Acylcarnitines and free carnitine in human skeletal muscle of untrained obese adults

Skeletal muscle biopsies were taken from obese adults at their first visit, before a three-month program of mild-intensity exercise training. Carnitine carries long-chain fatty acids into mitochondria as acylcarnitines for beta-oxidation, and the chain length of the acyl groups reflects the fuels being handled. A targeted panel quantified free carnitine and acylcarnitines of different chain lengths.

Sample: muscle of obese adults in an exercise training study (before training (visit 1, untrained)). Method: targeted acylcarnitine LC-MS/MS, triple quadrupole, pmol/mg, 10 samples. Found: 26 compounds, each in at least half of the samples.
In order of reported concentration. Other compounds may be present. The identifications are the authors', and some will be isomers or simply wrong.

1. Carnitine
2. CAR 2:0
3. CAR 18:2
4. CAR 16:0
5. CAR 18:1
6. CAR 16:1
7. CAR 12:0
8. CAR 3:0
9. CAR 14:0
10. CAR 14:1
11. CAR 4:0
12. CAR 20:4
13. CAR 10:0
14. CAR 5:0
15. CAR 14:2
16. CAR 8:0
17. CAR 18:3
18. CAR 18:2;OH
19. CAR 12:1
20. CAR 5:0-DC
21. CAR 8:1
22. CAR 10:1
23. CAR 16:0;OH
24. CAR 14:0;OH
25. CAR 12:0;OH
26. CAR 20:0; seen in 8 of 10

Free carnitine dominates, followed by acetylcarnitine (CAR 2:0), which buffers acetyl-CoA made from fatty acid and glucose oxidation. The most prominent longer species are the C16 and C18 acylcarnitines (CAR 18:2, 16:0, 18:1), matching the major dietary and stored fatty acids that muscle oxidizes. Medium-chain and hydroxylated intermediates are far less abundant.